## CTHT_0007720 EDC4-like protein pdc1 beta-propeller domain-containing protein in Chaetomium thermophilum [G0RYS4]

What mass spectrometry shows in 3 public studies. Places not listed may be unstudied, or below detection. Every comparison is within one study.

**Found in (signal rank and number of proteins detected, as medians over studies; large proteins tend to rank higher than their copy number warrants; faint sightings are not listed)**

* mycelium  no. 120 of 3700 (1 study)
* cultured cells  no. 1600 of 5000 (1 study)

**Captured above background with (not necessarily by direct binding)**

* ribosome-pellet fraction of anti-FLAG pull-downs from Chaetomium thermophilum membranes | SND3-TwinStrep/CCDC47-FLAG pull-down vs wild-type control pull-down, both in the ribosome-pellet fraction | quantified only in SND3/CCDC47 pellet (n=4)